== Proteome of primary human skin keratinocytes in culture (rows 1–293 of 5276) ==

Keratinocytes, the main cell type of the epidermis, were grown out of epidermis from healthy adult skin left over from plastic surgery. The cells were kept in serum-free keratinocyte growth medium and harvested at first passage. This is a whole-cell lysate, so it shows what cultured keratinocytes contain, which can differ from keratinocytes in intact skin.

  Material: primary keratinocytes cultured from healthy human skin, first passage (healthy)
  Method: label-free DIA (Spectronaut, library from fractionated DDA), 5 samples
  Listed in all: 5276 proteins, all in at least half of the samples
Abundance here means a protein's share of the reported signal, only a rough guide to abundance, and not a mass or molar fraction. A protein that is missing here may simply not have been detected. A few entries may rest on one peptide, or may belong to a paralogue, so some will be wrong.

Gene	Protein	Abundance (%)
KRT5	Keratin, type II cytoskeletal 5	7.4
KRT17	Keratin, type I cytoskeletal 17	5.9
KRT14	Keratin, type I cytoskeletal 14	1.8
ANXA2	Annexin A2	1.7
H2BC12/H2BC4	Histone H2B type 1-K	1.6
KRT6A	Keratin, type II cytoskeletal 6A	1.6
KRT16	Keratin, type I cytoskeletal 16	1.5
ACTB	Actin, cytoplasmic 1	1.4
H2AC11/H2AC7/H2AC12/…	Histone H2A type 1	1.3
KRT78	Keratin, type II cytoskeletal 78	1.3
KRT13	Keratin, type I cytoskeletal 13	1.2
RPS27A	Ubiquitin-ribosomal protein eS31 fusion protein	0.71
KRT77	Keratin, type II cytoskeletal 1b	0.71
GAPDH	Glyceraldehyde-3-phosphate dehydrogenase	0.6
H3C1	Histone H3.1	0.6
S100A11	Protein S100-A11	0.53
KRT19	Keratin, type I cytoskeletal 19	0.46
KRT6B	Keratin, type II cytoskeletal 6B	0.45
VIM	Vimentin	0.38
YWHAE	14-3-3 protein epsilon	0.31
TUBA1B	Tubulin alpha-1B chain	0.31
S100A10	Protein S100-A10	0.31
H1-5	Histone H1.5	0.31
KRT8	Keratin, type II cytoskeletal 8	0.31
ACTG1	Actin gamma 1	0.3
LMNA	Prelamin-A/C	0.29
S100A2	S100 calcium binding protein A2	0.27
S100A6	Protein S100-A6	0.24
ANXA5	Annexin A5	0.23
H2BC20P/H2BC19P	Putative histone H2B type 2-C	0.23
SLC25A5	ADP/ATP translocase 2	0.22
ATP5F1B	ATP synthase F(1) complex subunit beta, mitochondrial	0.22
TUBB	Tubulin beta chain	0.22
FLNB	Filamin-B	0.22
PLEC	Plectin	0.21
PDIA3	Protein disulfide-isomerase A3	0.2
MYL12B/MYL12A	Myosin regulatory light chain 12B	0.2
MYH9	Myosin-9	0.2
RPL27A	Large ribosomal subunit protein uL15	0.19
MDH2	Malate dehydrogenase, mitochondrial	0.18
HSPA5	Endoplasmic reticulum chaperone BiP	0.18
PKM	Pyruvate kinase PKM	0.18
RWDD1	RWD domain-containing protein 1	0.18
S100A14	Protein S100-A14	0.17
RPSA	Small ribosomal subunit protein uS2	0.17
AHNAK	Neuroblast differentiation-associated protein AHNAK	0.17
MYL6	Myosin light polypeptide 6	0.16
RAPH1	Ras association (RalGDS/AF-6) and pleckstrin homology domains 1	0.16
SPRR1B	Cornifin-B	0.16
RPL6	Large ribosomal subunit protein eL6	0.16
HSP90AA1	Heat shock protein HSP 90-alpha	0.16
NME2	Nucleoside diphosphate kinase B	0.16
EEF1A1	Elongation factor 1-alpha 1	0.16
TMSB10	Thymosin beta-10	0.15
MIF	Macrophage migration inhibitory factor	0.15
HSP90B1	Endoplasmin	0.15
GSTP1	Glutathione S-transferase P	0.15
HSPA9	Stress-70 protein, mitochondrial	0.15
HMCN1	Hemicentin-1	0.15
CAD	Multifunctional protein CAD	0.14
FLNA	Filamin-A	0.14
TUBB4B	Tubulin beta-4B chain	0.14
H1-4	Histone H1.4	0.14
KRT7	Keratin, type II cytoskeletal 7	0.14
LGALS1	Galectin-1	0.14
HNRNPA2B1	Heterogeneous nuclear ribonucleoproteins A2/B1	0.13
VCP	Transitional endoplasmic reticulum ATPase	0.13
ATP5F1A	ATP synthase F(1) complex subunit alpha, mitochondrial	0.13
ANXA1	Annexin A1	0.13
NPM1	Nucleophosmin	0.13
NCL	Nucleolin	0.13
POTEI	POTE ankyrin domain family member I	0.12
SFN	14-3-3 protein sigma	0.12
ENO1	Alpha-enolase	0.12
PYGB	Glycogen phosphorylase, brain form	0.12
RPL7	Large ribosomal subunit protein uL30	0.12
KRT24	Keratin, type I cytoskeletal 24	0.12
HSPA8	Heat shock cognate 71 kDa protein	0.12
KRT18	Keratin, type I cytoskeletal 18	0.11
NAV2	Neuron navigator 2	0.11
TUBB1	Tubulin beta-1 chain	0.11
PFN1	Profilin-1	0.11
DIAPH1	Protein diaphanous homolog 1	0.11
SLC25A4	ADP/ATP translocase 1	0.11
SERPINB5	Serpin B5	0.11
VDAC2	Non-selective voltage-gated ion channel VDAC2	0.11
RDX	Radixin	0.11
RPS25	Small ribosomal subunit protein eS25	0.11
FAU	FAU ubiquitin like and ribosomal protein S30 fusion	0.11
RPL36	Large ribosomal subunit protein eL36	0.11
ANXA13	Annexin A13	0.11
RPL13A	Large ribosomal subunit protein uL13	0.1
AHSG	Alpha-2-HS-glycoprotein	0.1
PSAP	Prosaposin	0.1
MYH14	Myosin-14	0.1
RPS6	Small ribosomal subunit protein eS6	0.099
MYL9	Myosin regulatory light polypeptide 9	0.099
TUBA4A	Tubulin alpha-4A chain	0.097
LRRC59	Leucine-rich repeat-containing protein 59	0.095
HSPB1	Heat shock protein beta-1	0.093
HNRNPK	Heterogeneous nuclear ribonucleoprotein K	0.092
ALDH1A3	Retinaldehyde dehydrogenase 3	0.092
DSP	Desmoplakin	0.089
H1-3	Histone H1.3	0.089
MYH1	Myosin-1	0.088
RAB1A	Ras-related protein Rab-1A	0.088
RPL12	Large ribosomal subunit protein uL11	0.088
TPM4	Tropomyosin alpha-4 chain	0.087
EEF2	Elongation factor 2	0.087
LGALS7	Galectin-7	0.086
TUBA8	Tubulin alpha-8 chain	0.084
PRDX1	Peroxiredoxin-1	0.084
H1-2	Histone H1.2	0.083
CALR	Calreticulin	0.083
TPM3	Tropomyosin alpha-3 chain	0.082
AHNAK2	Protein AHNAK2	0.082
PTMA	Prothymosin alpha	0.082
RPS9	Small ribosomal subunit protein uS4	0.082
RPL22	Large ribosomal subunit protein eL22	0.081
RPL26	Large ribosomal subunit protein uL24	0.081
POTEJ	POTE ankyrin domain family member J	0.081
RPL23	Large ribosomal subunit protein uL14	0.08
RPS8	Small ribosomal subunit protein eS8	0.079
SRSF3	Serine/arginine-rich splicing factor 3	0.079
ALB	Albumin	0.079
VDAC1	Non-selective voltage-gated ion channel VDAC1	0.078
GOLM2	Protein GOLM2	0.078
CNTLN	Centlein	0.078
RPL18	Large ribosomal subunit protein eL18	0.077
FASN	Fatty acid synthase	0.077
SSR1	Translocon-associated protein subunit alpha	0.076
MT2A	Metallothionein-2	0.076
ANXA3	Annexin A3	0.076
FSCN1	Fascin	0.076
PGAM1	Phosphoglycerate mutase 1	0.075
HSP90AB1	Heat shock protein HSP 90-beta	0.075
PLD1	Phospholipase D1	0.075
KRT15	Keratin, type I cytoskeletal 15	0.074
ETFB	Electron transfer flavoprotein subunit beta	0.074
PPIA	Peptidyl-prolyl cis-trans isomerase A	0.074
ARHGAP29	Rho GTPase-activating protein 29	0.073
CAV1	Caveolin-1	0.072
CTSD	Cathepsin D	0.072
LAMC2	Laminin subunit gamma-2	0.072
SET	Protein SET	0.071
RAC1	Ras-related C3 botulinum toxin substrate 1	0.071
ACTN1	Alpha-actinin-1	0.071
RPL31	Large ribosomal subunit protein eL31	0.071
PRDX5	Peroxiredoxin-5, mitochondrial	0.071
H4C1	Histone H4	0.069
RPS18	Small ribosomal subunit protein uS13	0.069
XRCC5	X-ray repair cross-complementing protein 5	0.069
RAB7A	Ras-related protein Rab-7a	0.069
HNRNPA1	Heterogeneous nuclear ribonucleoprotein A1	0.069
RPN1	Dolichyl-diphosphooligosaccharide--protein glycosyltransferase subunit 1	0.068
ERH	Enhancer of rudimentary homolog	0.067
ACTN4	Alpha-actinin-4	0.067
PHB1	Prohibitin 1	0.067
HIGD1A	HIG1 domain family member 1A, mitochondrial	0.067
TUFM	Elongation factor Tu, mitochondrial	0.067
FLNC	Filamin-C	0.067
PLP2	Proteolipid protein 2	0.067
RPL4	Large ribosomal subunit protein uL4	0.066
PPIB	Peptidyl-prolyl cis-trans isomerase B	0.066
RPL8	Large ribosomal subunit protein uL2	0.066
ACOT7	Cytosolic acyl coenzyme A thioester hydrolase	0.065
TKT	Transketolase	0.065
HSPE1	10 kDa heat shock protein, mitochondrial	0.065
DDOST	Dolichyl-diphosphooligosaccharide--protein glycosyltransferase 48 kDa subunit	0.064
CS	Citrate synthase, mitochondrial	0.064
KRT3	Keratin, type II cytoskeletal 3	0.064
HNRNPM	Heterogeneous nuclear ribonucleoprotein M	0.063
S100A8	Protein S100-A8	0.063
FGD6	FYVE, RhoGEF and PH domain-containing protein 6	0.062
ITGB1	Integrin beta-1	0.062
CD59	CD59 glycoprotein	0.061
ITGB4	Integrin beta-4	0.061
HMGA1	High mobility group protein HMG-I/HMG-Y	0.061
HDAC4	Histone deacetylase 4	0.061
RACK1	Small ribosomal subunit protein RACK1	0.06
HSPD1	60 kDa heat shock protein, mitochondrial	0.06
EEF1B2	Elongation factor 1-beta	0.06
PDIA6	Protein disulfide-isomerase A6	0.06
RPLP2	Large ribosomal subunit protein P2	0.06
SRSF1	Serine/arginine-rich splicing factor 1	0.059
S100A16	Protein S100-A16	0.059
LAMP2	Lysosome-associated membrane glycoprotein 2	0.058
VAPA	Vesicle-associated membrane protein-associated protein A	0.058
RPL19	Large ribosomal subunit protein eL19	0.057
ENO2	Gamma-enolase	0.057
TESK2	Dual specificity testis-specific protein kinase 2	0.057
GSN	Gelsolin	0.057
RPL5	Large ribosomal subunit protein uL18	0.056
RPS3A	Small ribosomal subunit protein eS1	0.056
MYL3	Myosin light chain 3	0.056
HNRNPH1	Heterogeneous nuclear ribonucleoprotein H	0.056
NRCAM	Neuronal cell adhesion molecule	0.055
PRDX3	Thioredoxin-dependent peroxide reductase, mitochondrial	0.055
ABCB6	ATP-binding cassette sub-family B member 6	0.054
RPS5	Small ribosomal subunit protein uS7	0.054
SYNCRIP	Heterogeneous nuclear ribonucleoprotein Q	0.054
SNRPD2	Small nuclear ribonucleoprotein Sm D2	0.053
CTSC	Dipeptidyl peptidase 1	0.053
ATP2A2	Sarcoplasmic/endoplasmic reticulum calcium ATPase 2	0.053
KMT2C	Histone-lysine N-methyltransferase 2C	0.052
H3-7	Histone H3-7	0.052
FUBP1	Far upstream element-binding protein 1	0.052
ATP5MG	ATP synthase F(0) complex subunit g, mitochondrial	0.052
RPL34	Large ribosomal subunit protein eL34	0.052
COX5A	Cytochrome c oxidase subunit 5A, mitochondrial	0.052
SLC25A6	ADP/ATP translocase 3	0.051
RPS17	Small ribosomal subunit protein eS17	0.051
CAPNS1	Calpain small subunit 1	0.05
ALDOA	Fructose-bisphosphate aldolase A	0.05
ATP1A1	Sodium/potassium-transporting ATPase subunit alpha-1	0.05
THBS1	Thrombospondin-1	0.05
WDR1	WD repeat-containing protein 1	0.05
PCBP2	Poly(rC)-binding protein 2	0.05
ACTR2	Actin-related protein 2	0.05
HNRNPU	Heterogeneous nuclear ribonucleoprotein U	0.049
ETHE1	Persulfide dioxygenase ETHE1, mitochondrial	0.049
RPL9	Large ribosomal subunit protein uL6	0.049
CTTN	Src substrate cortactin	0.049
UBA1	Ubiquitin-like modifier-activating enzyme 1	0.049
PPIP5K1	Diphosphoinositol pentakisphosphate kinase 1	0.049
PTBP1	Polypyrimidine tract-binding protein 1	0.049
EWSR1	RNA-binding protein EWS	0.049
HNRNPD	Heterogeneous nuclear ribonucleoprotein D0	0.048
RNPC3	RNA-binding region-containing protein 3	0.048
ACTR3	Actin-related protein 3	0.048
CAPZB	F-actin-capping protein subunit beta	0.047
AHCY	Adenosylhomocysteinase	0.047
ILF2	Interleukin enhancer-binding factor 2	0.047
RPS15A	Small ribosomal subunit protein uS8	0.047
DSTN	Destrin	0.047
LAMP1	Lysosome-associated membrane glycoprotein 1	0.047
NACA	Nascent polypeptide-associated complex subunit alpha, muscle-specific form	0.046
SFPQ	Splicing factor, proline- and glutamine-rich	0.046
KRT76	Keratin, type II cytoskeletal 2 oral	0.046
EEF1G	Elongation factor 1-gamma	0.046
DDX5	Probable ATP-dependent RNA helicase DDX5	0.046
CNN1	Calponin-1	0.045
TAGLN2	Transgelin-2	0.045
CLTC	Clathrin heavy chain 1	0.045
CAP1	Adenylyl cyclase-associated protein 1	0.045
RPL24	Large ribosomal subunit protein eL24	0.045
RPS16	Small ribosomal subunit protein uS9	0.044
SHMT2	Serine hydroxymethyltransferase, mitochondrial	0.044
H2AZ1/H2AZ2	Histone H2A.Z	0.044
RPL14	Large ribosomal subunit protein eL14	0.044
EGFLAM	Pikachurin	0.044
RPS10-NUDT3	Small ribosomal subunit protein eS10	0.044
HNRNPL	Heterogeneous nuclear ribonucleoprotein L	0.044
CAPN1	Calpain-1 catalytic subunit	0.044
TPI1	Triosephosphate isomerase	0.044
RPL13	Large ribosomal subunit protein eL13	0.043
RPLP1	Large ribosomal subunit protein P1	0.043
KRT72	Keratin, type II cytoskeletal 72	0.043
CAPZA2	F-actin-capping protein subunit alpha-2	0.043
PARVA	Alpha-parvin	0.043
PSMB1	Proteasome subunit beta type-1	0.043
RPL29	Large ribosomal subunit protein eL29	0.043
PDIA4	Protein disulfide-isomerase A4	0.043
XRCC6	X-ray repair cross-complementing protein 6	0.043
NCOA5	Nuclear receptor coactivator 5	0.043
LDHA	L-lactate dehydrogenase A chain	0.042
RHOA	Transforming protein RhoA	0.042
SLC3A2	Amino acid transporter heavy chain SLC3A2	0.042
CDC42	Cell division control protein 42 homolog	0.042
RPS15	Small ribosomal subunit protein uS19	0.042
PDLIM1	PDZ and LIM domain protein 1	0.042
LDHB	L-lactate dehydrogenase B chain	0.042
ACTA1	Actin, alpha skeletal muscle	0.042
RPS28	Small ribosomal subunit protein eS28	0.042
GLUD1	Glutamate dehydrogenase 1, mitochondrial	0.042
RPS12	Small ribosomal subunit protein eS12	0.042
RAN	GTP-binding nuclear protein Ran	0.042
CTSB	Cathepsin B	0.041
YBX1	Y-box-binding protein 1	0.041
EEF1D	Elongation factor 1-delta	0.041
RPL10A	Large ribosomal subunit protein uL1	0.041
YBX3	Y-box-binding protein 3	0.041
GLIPR2	Golgi-associated plant pathogenesis-related protein 1	0.041
COX5B	Cytochrome c oxidase subunit 5B, mitochondrial	0.041
SRSF7	Serine/arginine-rich splicing factor 7	0.041
YWHAZ	14-3-3 protein zeta/delta	0.041
SQOR	Sulfide:quinone oxidoreductase, mitochondrial	0.041
CCT7	T-complex protein 1 subunit eta	0.041
RPS2	Small ribosomal subunit protein uS5	0.04
TUBB3	Tubulin beta-3 chain	0.04
RPLP0	Large ribosomal subunit protein uL10	0.04
RPS11	Small ribosomal subunit protein uS17	0.04
CCT8	T-complex protein 1 subunit theta	0.04

Basal-layer keratins KRT5 and KRT14 rank near the top, alongside KRT6A, KRT16 and KRT17, the keratins typical of activated or proliferating keratinocytes in culture and in wound healing. Annexins and S100 proteins (S100A2, S100A6, S100A10, S100A11) are also prominent.